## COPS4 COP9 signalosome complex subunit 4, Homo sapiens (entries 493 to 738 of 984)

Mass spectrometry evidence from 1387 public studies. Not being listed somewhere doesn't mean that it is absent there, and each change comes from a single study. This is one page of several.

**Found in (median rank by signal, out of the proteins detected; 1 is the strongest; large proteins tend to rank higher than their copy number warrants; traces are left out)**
Calu-3 cells | no. 1600 of 7400 (2 studies, 1200 to 2000)
brain endothelial cells | no. 1700 of 8500 (1 study)
middle temporal gyrus | no. 1100 of 3200 (1 study)
C-28/I2 cells | no. 1100 of 3800 (1 study)
glioblastoma tumor | no. 1000 of 3100 (1 study)
sensorimotor cortex | no. 1100 of 3200 (1 study)
valve interstitial cells | no. 1600 of 7600 (1 study)
NCI-H660 cells | no. 1800 of 9500 (1 study)
MCF10A cells | no. 1300 of 4500 (10 studies, middle half 1000 to 1500)
UPMD2 cells | no. 1000 of 3200 (1 study)
bone marrow mesenchymal progenitor cells | no. 1100 of 3500 (1 study)
skin fibroblasts | no. 1200 of 4100 (9 studies, middle half 910 to 1500)
NIH:OVCAR-3 cells | no. 1300 of 4900 (1 study)
U937 cells | no. 1400 of 5400 (6 studies, 950 to 2200)
lung endothelial cells | no. 1700 of 8500 (1 study)
kidney tubulointerstitium | no. 1600 of 6800 (1 study)
brain organoids (Homo sapiens with Oropouche virus) | no. 1400 of 5200 (1 study)
AMO-1 cells | no. 1400 of 5300 (1 study)
MCF-7 cells | no. 1300 of 4600 (32 studies, middle half 950 to 1500)
KG-1a cells | no. 1500 of 6000 (1 study)
bone marrow plasma cells | no. 1300 of 4900 (2 studies, 1200 to 1400)
skeletal muscle | no. 880 of 2100 (16 studies, middle half 770 to 1000)
keratinocytes | no. 1200 of 4100 (6 studies, 860 to 1400)
OVCAR-3 cells | no. 1800 of 8700 (2 studies, 1200 to 2300)
kidney tubules | no. 1300 of 5000 (1 study)
ECRF24 cells | no. 1100 of 3300 (1 study)
telencephalic organoids | no. 1500 of 5900 (1 study)
upper respiratory tract swabs (Homo sapiens with Severe acute respiratory syndrome coronavirus 2) | no. 670 of 1200 (1 study)
neuroblastoma cells | no. 1200 of 3800 (1 study)
KG-1 cells | no. 1500 of 6000 (1 study)
tumor | no. 1500 of 6200 (1 study)
LUHMES cells | no. 1300 of 4700 (2 studies, 1100 to 1600)
breast cell lines | no. 940 of 2300 (1 study)
interventricular septum | no. 1400 of 5400 (1 study)
MUTZ-3 cells | no. 1200 of 4200 (1 study)
jejunal enteroids | no. 1600 of 6700 (1 study)
KM12SM cells | no. 1600 of 6700 (1 study)
Caki-1 cells | no. 1000 of 2800 (2 studies, 800 to 1300)
KGN cells | no. 1200 of 4100 (3 studies, 910 to 1400)
JHOC-5 cells | no. 1600 of 6900 (2 studies, 1400 to 1800)
HCT-15 cells | no. 1500 of 5900 (2 studies, 1400 to 1500)
OVSAHO cells | no. 1400 of 5000 (1 study)
HepG2 cells | no. 1500 of 5800 (21 studies, middle half 1100 to 2000)
UPMM2 cells | no. 1100 of 3000 (1 study)
Burkitt lymphoma tumor | no. 1400 of 4900 (1 study)
SW1463 cells | no. 1800 of 8600 (1 study)
foreskin fibroblasts | no. 1100 of 3000 (3 studies, 1000 to 1300)
NCI-H1975 cells | no. 1400 of 5500 (2 studies, 1000 to 1900)
Huh1 cells | no. 1500 of 5900 (2 studies, 1300 to 1700)
SK-BR-3 cells | no. 1500 of 5600 (3 studies, 1100 to 2300)
colon submucosa/wall | no. 1100 of 3000 (1 study)
H226 cells | no. 1100 of 3100 (1 study)
kidney cortex | no. 1300 of 4600 (2 studies, 1200 to 1500)
occipital cortex | no. 1200 of 3800 (1 study)
ABC-1 cells | no. 1100 of 3300 (1 study)
Purkinje cells | no. 1200 of 3400 (1 study)
ME-1 cells | no. 1500 of 5800 (1 study)
seminal vesicle | no. 850 of 1800 (1 study)
glioma stem cells | no. 1700 of 7000 (3 studies, 1500 to 1900)
CaOV3 cells | no. 1400 of 5000 (1 study)
prostate | no. 1000 of 2500 (3 studies, 850 to 1700)
brown adipocytes | no. 1100 of 3100 (1 study)
KURAMOCHI cells | no. 1400 of 5100 (1 study)
cardiac endothelial cells | no. 1800 of 8400 (1 study)
monocyte-derived mature dendritic cells | no. 1200 of 3900 (1 study)
urinary bladder | no. 1300 of 4600 (1 study)
colon | no. 1300 of 4400 (7 studies, 710 to 2200)
umbilical cord blood | no. 940 of 2200 (1 study)
temporal artery | no. 1300 of 4200 (1 study)
pancreatic stroma | no. 900 of 2000 (1 study)
2102Ep cells | no. 1100 of 3200 (1 study)
bronchial epithelial cells | no. 1200 of 3700 (3 studies)
monocyte-derived macrophages | no. 1500 of 5700 (7 studies, 800 to 3200)
MO3.13 cells | no. 870 of 1800 (4 studies, 460 to 1100)
pleura | no. 1500 of 5500 (1 study)
meningioma | no. 940 of 2100 (1 study)
JJN-3 cells | no. 1900 of 8400 (1 study)
mature monocyte-derived dendritic cells (Homo sapiens with human herpesvirus 2) | no. 1300 of 3800 (1 study)
BT12 cells | no. 980 of 2400 (1 study)
T2 cells | no. 1400 of 4700 (1 study)
iPSC-derived cortical neurons | no. 1500 of 5500 (2 studies, 1100 to 1900)
THP-1 macrophages | no. 1400 of 4800 (8 studies, middle half 1100 to 1500)
HK-2 cells | no. 1400 of 4600 (2 studies, 550 to 2200)
prostate cancer cells | no. 1700 of 7100 (3 studies, 740 to 2200)
adrenal gland | no. 1600 of 6300 (3 studies, 980 to 1800)
DAOY cells | no. 1600 of 5900 (2 studies, 1500 to 1700)
low-grade serous ovarian cancer cells | no. 1200 of 3400 (1 study)
SW480 and SW620 cells | no. 1200 of 3700 (1 study)
olfactory bulb | no. 1100 of 3000 (2 studies, 730 to 1500)
parietal cortex | no. 1300 of 3700 (1 study)
colorectal cancer organoids | no. 1400 of 4600 (4 studies, 780 to 1700)
skin | no. 1200 of 3600 (8 studies, middle half 1200 to 1300)
kidney organoids | no. 1300 of 3800 (2 studies, 1000 to 1600)
epidermis | no. 1000 of 2400 (2 studies, 880 to 1200)
patient-derived glioblastoma cells | no. 1300 of 4100 (1 study)
endometrium | no. 1300 of 4000 (1 study)
kidney endothelial cells | no. 1900 of 8500 (1 study)
muscle-tendon tissue | no. 1100 of 3000 (1 study)
Caki-2 cells | no. 1200 of 3300 (1 study)
CD8+ T cells | no. 1100 of 2600 (3 studies, 1000 to 1200)
exocrine pancreas | no. 1600 of 5800 (2 studies, 1400 to 1800)
CD4+ CAR-T cells | no. 1500 of 5100 (1 study)
NCI-H292 cells | no. 950 of 2000 (1 study)
OE33 cells | no. 1400 of 4600 (2 studies, 780 to 2100)
microglia | no. 1800 of 7200 (1 study)
hCMEC/D3 cells | no. 1600 of 5500 (2 studies, 1100 to 2100)
ChiPS4 cells | no. 1300 of 3900 (1 study)
high-grade glioma | no. 1300 of 3500 (2 studies, 1000 to 1500)
blood outgrowth endothelial cells | no. 2000 of 8300 (1 study)
Ishikawa cells | no. 1600 of 5400 (2 studies, 980 to 2200)
endometrial stromal cells | no. 760 of 1300 (1 study)
WI-38 cells | no. 1100 of 2500 (1 study)
ES-2 cells | no. 1500 of 4800 (1 study)
IGROV1 cells | no. 1500 of 5200 (1 study)
esophagus | no. 1500 of 4600 (4 studies, 1400 to 1600)
RPTEC/TERT1 cells | no. 1200 of 3300 (2 studies, 970 to 1500)
NCI-H2030 cells | no. 1600 of 5600 (2 studies)
RD cells (Homo sapiens with Enterovirus A71) | no. 1100 of 2600 (1 study)
lymph node perfusate | no. 830 of 1500 (1 study)
HBLAK cells | no. 1100 of 2400 (1 study)
thyroid gland | no. 1400 of 4100 (2 studies, 1300 to 1400)
liver endothelial cells | no. 2000 of 8400 (1 study)
KBM-7 cells | no. 1900 of 7500 (1 study)
glomeruli | no. 1400 of 3800 (2 studies, 980 to 1700)
AGS cells | no. 1600 of 5300 (3 studies, 1400 to 1800)
vertebra bone marrow | no. 1600 of 5400 (1 study)
glioblastoma primary cells | no. 1200 of 3200 (1 study)
skeletal muscle fibers | no. 1100 of 2300 (6 studies, 660 to 1600)
RS4;11 cells | no. 1700 of 5800 (1 study)
SF188 cells | no. 1200 of 2800 (1 study)
pancreatic islets | no. 1500 of 4700 (3 studies, 830 to 1700)
Kasumi-1 cells | no. 1400 of 4200 (3 studies, 810 to 1900)
LGG275 astrocytoma cells | no. 1600 of 5300 (1 study)
ACHN cells | no. 1300 of 3400 (1 study)
HGEK-16 gingival keratinocytes (Homo sapiens with Aggregatibacter actinomycetemcomitans) | no. 1300 of 3300 (1 study)
NCI-H838 cells | no. 1200 of 3100 (1 study)
craniopharyngioma | no. 1300 of 3600 (1 study)
visceral adipose tissue | no. 1100 of 2300 (3 studies, 940 to 1300)
92-1 cells | no. 1200 of 2900 (1 study)
blood platelets | no. 970 of 1900 (3 studies, 630 to 1100)
Huh-7 Lunet cells | no. 1200 of 2700 (1 study)
heart | no. 1300 of 3500 (4 studies, 1000 to 2000)
hepatocyte-like cells | no. 1300 of 3300 (1 study)
WM-266-4 cells | no. 1100 of 2500 (1 study)
honeycomb cyst airway | no. 1300 of 3500 (1 study)
dermis | no. 1100 of 2500 (2 studies, 830 to 1400)
infrarenal aorta | no. 1100 of 2300 (1 study)
occipital artery | no. 1500 of 4200 (1 study)
bone marrow stromal cells | no. 1200 of 2800 (2 studies, 770 to 1600)
intestine | no. 1100 of 2600 (1 study)
monocyte-derived mature dendritic cells (Homo sapiens with Human alphaherpesvirus 2) | no. 1400 of 3900 (1 study)
SU-DIPGXIII cells | no. 1200 of 2600 (1 study)
low-density neutrophils | no. 1300 of 3200 (1 study)
CD8+ CAR-T cells | no. 1800 of 6400 (1 study)
lung | no. 1300 of 3200 (10 studies, middle half 1200 to 1400)
subcutaneous adipose tissue | no. 1300 of 3100 (4 studies, 800 to 1800)
placenta | no. 910 of 1600 (3 studies, 810 to 980)
skin tumor | no. 1800 of 6500 (1 study)
CHLA-266 cells | no. 1200 of 2700 (1 study)
THP-1 cells (Homo sapiens with Mycobacterium marinum) | no. 1300 of 3100 (1 study)
neutrophils | no. 1300 of 3100 (4 studies, 1100 to 1800)
limbal epithelial stem cells | no. 1500 of 4100 (1 study)
semen | no. 970 of 1800 (1 study)
prostate tumor orthograft (Homo sapiens with Mus musculus) | no. 1300 of 3000 (1 study)
monocytes | no. 1200 of 2900 (4 studies, 960 to 1600)
podocytes | no. 1100 of 2400 (1 study)
tear fluid | no. 1300 of 3100 (4 studies, 900 to 1400)
blood neutrophils | no. 1400 of 3900 (8 studies, middle half 1100 to 1500)
drain fluid | no. 890 of 1500 (1 study)
epiretinal membrane | no. 790 of 1200 (1 study)
sonicate fluid | no. 1200 of 2700 (1 study)
type 2 skeletal muscle fibers | no. 1000 of 1900 (1 study)
B cells | no. 1600 of 4400 (2 studies, 1100 to 2000)
pancreatic tumor epithelium | no. 1300 of 3200 (1 study)
H460 cells | no. 1600 of 4800 (2 studies, 1400 to 1900)
ACH-3P cells | no. 1200 of 2600 (1 study)
MEG-01 cells | no. 2000 of 7300 (2 studies, 1500 to 2500)
HFE cells | no. 960 of 1700 (1 study)
frontal lobe | no. 1300 of 3000 (1 study)
C-33 A cells | no. 870 of 1400 (1 study)
ReN-derived astrocytes | no. 1100 of 2300 (1 study)
pancreatic tumor stroma | no. 1000 of 1900 (1 study)
HPAF-II cells | no. 1200 of 2700 (3 studies, 1100 to 1700)
lung adenocarcinoma cells | no. 2000 of 7100 (2 studies, 1400 to 2600)
colon organoids | no. 1400 of 3300 (3 studies, 1100 to 1800)
HEL cells | no. 1800 of 5500 (1 study)
iPSC-derived neural stem cells (Homo sapiens with Zika virus) | no. 930 of 1500 (1 study)
meninges | no. 1300 of 2800 (2 studies, 1100 to 1400)
786-O cells | no. 1100 of 1900 (2 studies, 670 to 1400)
Hs 766T cells | no. 1200 of 2400 (2 studies, 1000 to 1300)
iPSC-derived neural stem cells | no. 940 of 1500 (1 study)
carotid atherosclerotic plaque | no. 1300 of 3000 (2 studies, 880 to 1800)
NCM460 cells | no. 900 of 1300 (1 study)
N/TERT-1 keratinocytes | no. 2000 of 6900 (1 study)
iPSC-derived microglia | no. 2000 of 6500 (3 studies, 1400 to 2400)
QBI-293 cells | no. 2000 of 7000 (1 study)
liver metastasis | no. 2100 of 7000 (1 study)
jejunal mucosa | no. 2000 of 6400 (1 study)
RH36 cells | no. 1600 of 4300 (1 study)
differentiated SH-SY5Y cells | no. 900 of 1300 (1 study)
thrombus | no. 1000 of 1800 (2 studies, 520 to 1600)
head and neck squamous cell carcinoma tumor | no. 2400 of 9200 (1 study)
Caco-2 cells | no. 1800 of 4900 (6 studies, 710 to 2100)
rectal cancer | no. 1600 of 4000 (1 study)
RMG-1 cells | no. 1300 of 2500 (1 study)
iPSC-derived neural stem cells (Homo sapiens with Dengue virus) | no. 970 of 1500 (1 study)
UMRC-2 cells | no. 1200 of 2400 (1 study)
left ventricle myocardium | no. 1300 of 2700 (2 studies, 1300 to 1400)
kidney | no. 1500 of 3600 (6 studies, 970 to 1800)
VM-Cub-1 cells | no. 1200 of 2400 (1 study)
femoral artery | no. 1500 of 3600 (1 study)
iPSC-derived astrocytes | no. 2100 of 6800 (4 studies, 1300 to 4600)
HGEK-16 gingival keratinocytes (Homo sapiens with Aggregatibacter aphrophilus) | no. 1500 of 3300 (1 study)
type 1 skeletal muscle fibers | no. 1100 of 1900 (1 study)
SiHa cells | no. 970 of 1400 (1 study)
CFPAC-1 cells | no. 1200 of 2200 (2 studies, 960 to 1400)
bladder cancer cell lines | no. 1800 of 4900 (1 study)
exocrine pancreas parenchyma | no. 1300 of 2500 (1 study)
SUIT-2 cells | no. 1200 of 2300 (2 studies, 1000 to 1500)
H1792 cells | no. 1400 of 2900 (1 study)
adipose-derived stem cells | no. 1400 of 3100 (1 study)
UPMM3 cells | no. 1500 of 3200 (1 study)
gingival crevicular fluid (Homo sapiens with microbial community) | no. 1300 of 2500 (1 study)
monocyte-derived mature dendritic cells (Homo sapiens with Human alphaherpesvirus 1) | no. 1600 of 3900 (1 study)
OMM2.5 cells | no. 1500 of 3400 (1 study)
RT-112 cells | no. 1300 of 2600 (2 studies)
right atrial appendage | no. 1600 of 3900 (1 study)
monocyte-derived dendritic cells | no. 1200 of 2100 (1 study)
myocardium | no. 1400 of 2800 (1 study)
ovary | no. 1600 of 3600 (2 studies, 1400 to 1800)
surgical drain fluid | no. 1100 of 1700 (1 study)
liver | no. 1800 of 4800 (17 studies, middle half 1500 to 2000)
A549-ACE2 cells (Homo sapiens with Severe acute respiratory syndrome-related coronavirus) | no. 2000 of 5700 (1 study)
MNT-1 cells | no. 2000 of 5800 (2 studies, 1800 to 2200)
ovarian carcinoma | no. 1800 of 4400 (1 study)
MD55A3 cells | no. 2300 of 7700 (1 study)
colon mucosa | no. 1600 of 3700 (4 studies, 1600 to 1800)
cortical plate | no. 1400 of 2600 (1 study)
adrenal medulla | no. 1300 of 2400 (1 study)
tumor interstitial fluid | no. 1300 of 2200 (1 study)
pancreatic ductal adenocarcinoma xenograft (Homo sapiens with Mus musculus) | no. 1400 of 2800 (1 study)
SK-HEP-1 cells | no. 1600 of 3600 (1 study)
MelJuSo cells | no. 1900 of 5000 (2 studies, 1300 to 2500)
triple-negative breast cancer cells | no. 1300 of 2300 (1 study)
T24 cells | no. 1500 of 3000 (3 studies, 1000 to 1700)
PANC-1 and stellate cell co-culture | no. 1300 of 2200 (1 study)